Candida albicans orf19.8972, DUF866-domain-containing protein

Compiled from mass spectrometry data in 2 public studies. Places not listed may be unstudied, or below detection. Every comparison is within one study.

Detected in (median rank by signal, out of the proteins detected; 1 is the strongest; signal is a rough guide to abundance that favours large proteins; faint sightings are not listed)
* cultured cells [#680 of 3300 (1 study)]
* bone marrow-derived macrophages (Mus musculus with Candida albicans) [#3900 of 9300 (1 study)]

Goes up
* YNB-NAG vs YNB minimal medium [Candida albicans SC5314 cells]: 2.4-fold (n=4)